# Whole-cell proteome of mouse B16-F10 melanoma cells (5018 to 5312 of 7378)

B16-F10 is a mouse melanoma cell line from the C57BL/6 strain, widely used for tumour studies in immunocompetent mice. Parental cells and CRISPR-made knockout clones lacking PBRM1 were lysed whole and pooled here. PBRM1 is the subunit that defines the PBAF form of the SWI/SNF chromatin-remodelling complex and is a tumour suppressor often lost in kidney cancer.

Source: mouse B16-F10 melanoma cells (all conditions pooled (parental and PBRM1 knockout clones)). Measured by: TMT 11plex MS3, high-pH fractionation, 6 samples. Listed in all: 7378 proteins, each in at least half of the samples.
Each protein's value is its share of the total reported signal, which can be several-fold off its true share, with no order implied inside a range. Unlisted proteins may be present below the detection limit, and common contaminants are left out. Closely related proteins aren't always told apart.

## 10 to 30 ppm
- BRCA1-A complex subunit Abraxas 1 (Abraxas1)
- Actin, alpha cardiac muscle 1 (Actc1)
- Acylphosphatase-2 (Acyp2)
- Acireductone dioxygenase (Adi1)
- Arf-GAP with GTPase, ANK repeat and PH domain-containing protein 3 (Agap3)
- Putative adenosylhomocysteinase 3 (Ahcyl2)
- UDP-N-acetylglucosamine transferase subunit ALG13 (Alg13)
- Dol-P-Man:Man(5)GlcNAc(2)-PP-Dol alpha-1,3-mannosyltransferase (Alg3)
- Alpha-1,2-mannosyltransferase ALG9 (Alg9)
- ALX homeobox protein 1 (Alx1)
- Activating molecule in BECN1-regulated autophagy protein 1 (Ambra1)
- S-adenosylmethionine decarboxylase proenzyme 1 (Amd1)
- Anaphase-promoting complex subunit 13 (Anapc13)
- Protein angel homolog 2 (Angel2)
- Ankyrin repeat and IBR domain-containing protein 1 (Ankib1)
- Ankyrin repeat domain-containing protein 13A (Ankrd13a)
- Ankyrin repeat domain-containing protein 39 (Ankrd39)
- AP-4 complex subunit beta-1 (Ap4b1)
- AP-4 complex subunit mu-1 (Ap4m1)
- AP-5 complex subunit zeta-1 (Ap5z1)
- Arfaptin-2 (Arfip2)
- ADP-ribosylation factor-like protein 10 (Arl10)
- ATP synthase F(0) complex subunit f, mitochondrial (Atp5mf)
- Ataxin-1-like (Atxn1l)
- Beta-1,3-glucosyltransferase (B3glct)
- Ubiquitin carboxyl-terminal hydrolase BAP1 (Bap1)
- 2-oxoisovalerate dehydrogenase subunit alpha, mitochondrial (Bckdha)
- B-cell lymphoma/leukemia 10 (Bcl10)
- Biogenesis of lysosome-related organelles complex 1 subunit 6 (Bloc1s6)
- BCL2/adenovirus E1B 19 kDa protein-interacting protein 2 (Bnip2)
- Lys-63-specific deubiquitinase BRCC36 (Brcc3)
- Peregrin (Brpf1)
- Bombesin receptor subtype-3 (Brs3)
- Phospholipid transfer protein C2CD2L (C2cd2l)
- Cell adhesion molecule 1 (Cadm1)
- Caskin-2 (Caskin2)
- E3 SUMO-protein ligase CBX4 (Cbx4)
- Coiled-coil domain-containing protein 9B (Ccdc9b)
- Cyclin-Y (Ccny)
- Mitochondrial tRNA methylthiotransferase CDK5RAP1 (Cdk5rap1)
- Centrosomal protein of 162 kDa (Cep162)
- Ceramide synthase 4 (Cers4)
- Chromodomain-helicase-DNA-binding protein 9 (Chd9)
- E3 ubiquitin-protein ligase CHFR (Chfr)
- CDGSH iron-sulfur domain-containing protein 3, mitochondrial (Cisd3)
- Cyclin-dependent kinases regulatory subunit 2 (Cks2)
- Claspin (Clspn)
- CCR4-NOT transcription complex subunit 6-like (Cnot6l)
- COMM domain-containing protein 4 (Commd4)
- COP9 signalosome complex subunit 7b (Cops7b)
- Cytochrome c oxidase assembly protein COX19 (Cox19)
- Copine-2 (Cpne2)
- CREB-regulated transcription coactivator 2 (Crtc2)
- Lambda-crystallin homolog (Cryl1)
- Pro-cathepsin H (Ctsh)
- Cytohesin-2 (Cyth2)
- Uncharacterized protein C6orf47 homolog (D17h6s53e)
- DALR anticodon-binding domain-containing protein 3 (Dalrd3)
- DCN1-like protein 4 (Dcun1d4)
- L-xylulose reductase (Dcxr)
- Derlin-1 (Derl1)
- Dehydrogenase/reductase SDR family member 13 (Dhrs13)
- Putative pre-mRNA-splicing factor ATP-dependent RNA helicase DHX32 (Dhx32)
- Protein kintoun (Dnaaf2)
- Dedicator of cytokinesis protein 6 (Dock6)
- 2-(3-amino-3-carboxypropyl)histidine synthase subunit 1 (Dph1)
- Diphthine methyl ester synthase (Dph5)
- RNA/RNP complex-1-interacting phosphatase (Dusp11)
- Enoyl-CoA hydratase domain-containing protein 3, mitochondrial (Echdc3)
- RNA polymerase II elongation factor ELL (Ell)
- Endonuclease domain-containing 1 protein (Endod1)
- Ectonucleotide pyrophosphatase/phosphodiesterase family member 1 (Enpp1)
- Ergosterol biosynthetic protein 28 homolog (Erg28)
- 40-kDa huntingtin-associated protein (F8a1)
- Protein FAM117B (Fam117b)
- Protein FAM32A (Fam32a)
- F-box/LRR-repeat protein 15 (Fbxl15)
- F-box/LRR-repeat protein 19 (Fbxl19)
- F-box/LRR-repeat protein 2 (Fbxl2)
- rRNA-processing protein FCF1 homolog (Fcf1)
- Adrenodoxin, mitochondrial (Fdx1)
- Polyphosphoinositide phosphatase (Fig4)
- Forkhead box protein O3 (Foxo3)
- Forkhead box protein P1 (Foxp1)
- Fucose mutarotase (Fuom)
- Tyrosine-protein kinase Fyn (Fyn)
- Ganglioside-induced differentiation-associated protein 2 (Gdap2)
- Glial fibrillary acidic protein (Gfap)
- GH3 domain-containing protein (Ghdc)
- DNA replication complex GINS protein PSF2 (Gins2)
- Guanine nucleotide-binding protein G(i) subunit alpha-3 (Gnai3)
- Guanine nucleotide-binding protein G(I)/G(S)/G(T) subunit beta-2 (Gnb2)
- Guanine nucleotide-binding protein subunit beta-4 (Gnb4)
- Histone H3.3 (H3-3a)
- Intracellular hyaluronan-binding protein 4 (Habp4)
- Histone deacetylase 5 (Hdac5)
- Methyltransferase HEMK2 (Hemk2)
- Adenosine 5'-monophosphoramidase HINT3 (Hint3)
- Homer protein homolog 1 (Homer1)
- Protein Hook homolog 1 (Hook1)
- Heat shock protein beta-1 (Hspb1)
- Voltage-gated hydrogen channel 1 (Hvcn1)
- Intraflagellar transport protein 43 homolog (Ift43)
- Intraflagellar transport protein 56 (Ift56)
- Insulin-like growth factor 1 receptor (Igf1r)
- 2-hydroxyacyl-CoA lyase 2 (Ilvbl)
- Protein inscuteable homolog (Insc)
- Inositol hexakisphosphate kinase 1 (Ip6k1)
- Interferon regulatory factor 2 (Irf2)
- Ubiquitin-like protein ISG15 (Isg15)
- Integral membrane protein 2B (Itm2b)
- Integral membrane protein 2C (Itm2c)
- Junction-mediating and -regulatory protein (Jmy)
- Transcription factor JunD (Jund)
- KN motif and ankyrin repeat domain-containing protein 4 (Kank4)
- Histone acetyltransferase KAT6A (Kat6a)
- BTB/POZ domain-containing protein KCTD12 (Kctd12)
- Lysine-specific histone demethylase 1B (Kdm1b)
- Kelch-like protein 42 (Klhl42)
- Purine nucleoside phosphorylase LACC1 (Lacc1)
- Low density lipoprotein receptor adapter protein 1 (Ldlrap1)
- Galectin-9 (Lgals9)
- Galectin-related protein (Lgalsl)
- DNA ligase 4 (Lig4)
- Lysyl oxidase homolog 3 (Loxl3)
- Lysophosphatidylcholine acyltransferase 1 (Lpcat1)
- Leucine-rich repeat and calponin homology domain-containing protein 4 (Lrch4)
- Leucine-rich repeat serine/threonine-protein kinase 2 (Lrrk2)
- Macoilin (Maco1)
- Mannosyl-oligosaccharide 1,2-alpha-mannosidase IA (Man1a1)
- Induced myeloid leukemia cell differentiation protein Mcl-1 homolog (Mcl1)
- Protein MCM10 homolog (Mcm10)
- Microcephalin (Mcph1)
- Protein-L-histidine N-pros-methyltransferase (Mettl9)
- Lactadherin (Mfge8)
- Lysosomal dipeptide transporter MFSD1 (Mfsd1)
- Alpha-1,3-mannosyl-glycoprotein 4-beta-N-acetylglucosaminyltransferase B (Mgat4b)
- Monoglyceride lipase (Mgll)
- [F-actin]-monooxygenase MICAL3 (Mical3)
- Ubiquitin carboxyl-terminal hydrolase MINDY-1 (Mindy1)
- Ubiquitin carboxyl-terminal hydrolase MINDY-3 (Mindy3)
- Protein MIS12 homolog (Mis12)
- Protein AF-9 (Mllt3)
- Target of rapamycin complex subunit LST8 (Mlst8)
- Malonyl-CoA decarboxylase, mitochondrial (Mlycd)
- ER membrane protein complex subunit 5 (Mmgt1)
- Meiotic nuclear division protein 1 homolog (Mnd1)
- Max-binding protein MNT (Mnt)
- MRG/MORF4L-binding protein (Mrgbp)
- Large ribosomal subunit protein bL34m (Mrpl34)
- Myocardin-related transcription factor A (Mrtfa)
- DNA mismatch repair protein Msh3 (Msh3)
- Methylsterol monooxygenase 1 (Msmo1)
- Metal-response element-binding transcription factor 2 (Mtf2)
- Myotubularin-related protein 9 (Mtmr9)
- Mitochondrial transcription rescue factor 1 (Mtres1)
- Mitochondrial translation release factor in rescue (Mtrfr)
- Mitochondrial ubiquitin ligase activator of NFKB 1 (Mul1)
- Myosin light chain kinase, smooth muscle (Mylk)
- Myosin-IIIb (Myo3b)
- Arylamine N-acetyltransferase 2 (Nat2)
- Nuclear receptor coactivator 1 (Ncoa1)
- Nuclear receptor coactivator 7 (Ncoa7)
- Bifunctional heparan sulfate N-deacetylase/N-sulfotransferase 1 (Ndst1)
- NADH dehydrogenase [ubiquinone] 1 beta subcomplex subunit 3 (Ndufb3)
- NADH dehydrogenase [ubiquinone] 1 beta subcomplex subunit 6 (Ndufb6)
- NADH dehydrogenase [ubiquinone] 1 beta subcomplex subunit 7 (Ndufb7)
- Serine/threonine-protein kinase Nek1 (Nek1)
- Nuclear transcription factor Y subunit beta (Nfyb)
- Protein NipSnap homolog 3B (Nipsnap3b)
- Nicotinamide/nicotinic acid mononucleotide adenylyltransferase 3 (Nmnat3)
- Nicotinamide N-methyltransferase (Nnmt)
- Nuclear respiratory factor 1 (Nrf1)
- Diphosphoinositol polyphosphate phosphohydrolase 2 (Nudt4)
- Nucleolar and spindle-associated protein 1 (Nusap1)
- ORC ubiquitin ligase 1 (Obi1)
- Outer dense fiber protein 2 (Odf2)
- Peroxisomal N(1)-acetyl-spermine/spermidine oxidase (Paox)
- mRNA (2'-O-methyladenosine-N(6)-)-methyltransferase (Pcif1)
- Protein-L-isoaspartate O-methyltransferase domain-containing protein 1 (Pcmtd1)
- Protein-L-isoaspartate O-methyltransferase domain-containing protein 2 (Pcmtd2)
- Peroxisome assembly protein 26 (Pex26)
- Histone lysine demethylase PHF8 (Phf8)
- PHD and RING finger domain-containing protein 1 (Phrf1)
- E3 SUMO-protein ligase PIAS4 (Pias4)
- Phosphatidylinositol 4,5-bisphosphate 3-kinase catalytic subunit beta isoform (Pik3cb)
- Cytoplasmic phosphatidylinositol transfer protein 1 (Pitpnc1)
- Polycystin-2 (Pkd2)
- Pleckstrin homology domain-containing family F member 2 (Plekhf2)
- Pleckstrin homology domain-containing family M member 2 (Plekhm2)
- Pleckstrin homology domain-containing family O member 2 (Plekho2)
- DNA-directed RNA polymerases I, II, and III subunit RPABC5 (Polr2l)
- DNA-directed RNA polymerase III subunit RPC7 (Polr3g)
- Serine/threonine-protein phosphatase 2B catalytic subunit beta isoform (Ppp3cb)
- Protein kinase C delta type (Prkcd)
- 26S proteasome non-ATPase regulatory subunit 10 (Psmd10)
- Proline/serine-rich coiled-coil protein 1 (Psrc1)
- Phosphatidylserine synthase 1 (Ptdss1)
- Receptor-type tyrosine-protein phosphatase eta (Ptprj)
- Receptor-type tyrosine-protein phosphatase mu (Ptprm)
- Probable peptidyl-tRNA hydrolase (Ptrh1)
- Apoptosis-associated speck-like protein containing a CARD (Pycard)
- UPF0488 protein C8orf33 homolog (Q3U6N9)
- Uncharacterized protein C8orf76 homolog (Q9D2X8)
- Ras-related protein Rab-11A (Rab11a)
- Ras-related protein Rab-24 (Rab24)
- Ras-related protein Rab-39B (Rab39b)
- Rab9 effector protein with kelch motifs (Rabepk)
- Cell cycle checkpoint protein RAD1 (Rad1)
- DNA repair protein RAD51 homolog 1 (Rad51)
- Cell cycle checkpoint control protein RAD9A (Rad9a)
- Ran-binding protein 6 (Ranbp6)
- RB1-inducible coiled-coil protein 1 (Rb1cc1)
- RanBP-type and C3HC4-type zinc finger-containing protein 1 (Rbck1)
- Roquin-2 (Rc3h2)
- Rho-related BTB domain-containing protein 3 (Rhobtb3)
- Mitochondrial Rho GTPase 2 (Rhot2)
- Guanine nucleotide exchange factor subunit RIC1 (Ric1)
- Ribonuclease T2-A (Rnaset2a)
- E3 ubiquitin-protein ligase RNF187 (Rnf187)
- E3 ubiquitin-protein ligase RNF216 (Rnf216)
- Ras-related protein R-Ras (Rras)
- Protein strawberry notch homolog 2 (Sbno2)
- Secernin-2 (Scrn2)
- Syndecan-1 (Sdc1)
- Succinate dehydrogenase assembly factor 2, mitochondrial (Sdhaf2)
- SEC14-like protein 1 (Sec14l1)
- Sentrin-specific protease 1 (Senp1)
- Sideroflexin-5 (Sfxn5)
- Shugoshin 1 (Sgo1)
- Suppressor of IKBKE 1 (Sike1)
- SKA complex subunit 3 (Ska3)
- High affinity copper uptake protein 1 (Slc31a1)
- Zinc transporter ZIP6 (Slc39a6)
- Membrane-associated transporter protein (Slc45a2)
- Sodium/hydrogen exchanger 1 (Slc9a1)
- Stromal membrane-associated protein 2 (Smap2)
- Single-strand selective monofunctional uracil DNA glycosylase (Smug1)
- Sorting nexin-10 (Snx10)
- Spindle and centriole-associated protein 1 (Spice1)
- Protein SSXT (Ss18)
- Translocon-associated protein subunit gamma (Ssr3)
- Serine/threonine-protein kinase STK11 (Stk11)
- Serine/threonine-protein kinase 11-interacting protein (Stk11ip)
- Transcription elongation factor SPT4-A (Supt4h1a)
- Rho GTPase-activating protein SYDE1 (Syde1)
- TBC1 domain family member 25 (Tbc1d25)
- TBC1 domain family member 2B (Tbc1d2b)
- Transforming growth factor beta regulator 1 (Tbrg1)
- T-box transcription factor TBX2 (Tbx2)
- Transcription factor 12 (Tcf12)
- Tyrosyl-DNA phosphodiesterase 2 (Tdp2)
- Thiamine-triphosphatase (Thtpa)
- Mitochondrial import inner membrane translocase subunit Tim21 (Timm21)
- Transmembrane 7 superfamily member 3 (Tm7sf3)
- Transmembrane and coiled-coil domains protein 1 (Tmcc1)
- Transmembrane emp24 domain-containing protein 3 (Tmed3)
- Transmembrane protein 126A (Tmem126a)
- Complex I assembly factor TMEM126B, mitochondrial (Tmem126b)
- Transmembrane protein 143 (Tmem143)
- Protein kish-B (Tmem167b)
- Protein O-mannosyl-transferase TMEM260 (Tmem260)
- Transmembrane protein 59 (Tmem59)
- Mitochondrial import receptor subunit TOM7 homolog (Tomm7)
- EKC/KEOPS complex subunit Tp53rkb (Tp53rkb)
- Tubulin polyglutamylase complex subunit 1 (Tpgs1)
- Trafficking protein particle complex subunit 1 (Trappc1)
- E3 ubiquitin-protein ligase TRIM65 (Trim65)
- Tetraspanin-6 (Tspan6)
- Testis-specific Y-encoded-like protein 1 (Tspyl1)
- Thiosulfate sulfurtransferase (Tst)
- Thiosulfate sulfurtransferase/rhodanese-like domain-containing protein 2 (Tstd2)
- Tetratricopeptide repeat protein 9C (Ttc9c)
- Tubulin beta-4B chain (Tubb4b)
- Gamma-tubulin complex component 6 (Tubgcp6)
- Ubiquitin-conjugating enzyme E2 E3 (Ube2e3)
- Ubiquinol-cytochrome c reductase complex assembly factor 1 (Uqcc1)
- Ubiquitin carboxyl-terminal hydrolase 11 (Usp11)
- Vasorin (Vasn)
- Vacuolar protein sorting-associated protein 37B (Vps37b)
- WD repeat-containing protein 13 (Wdr13)
- WAS/WASL-interacting protein family member 1 (Wipf1)
- Telomerase Cajal body protein 1 (Wrap53)
- YEATS domain-containing protein 2 (Yeats2)
- YEATS domain-containing protein 4 (Yeats4)
- Zinc finger CCHC domain-containing protein 9 (Zcchc9)
- Zinc finger matrin-type protein 2 (Zmat2)
- Zinc finger MIZ domain-containing protein 1 (Zmiz1)
- Zinc finger protein 131 (Znf131)
- Zinc finger protein 22 (Znf22)
- Zinc finger protein 280D (Znf280d)
- Zinc finger protein 32 (Znf32)
- E3 SUMO-protein ligase ZNF451 (Znf451)
- Zinc finger protein 532 (Znf532)
- Zinc finger protein 740 (Znf740)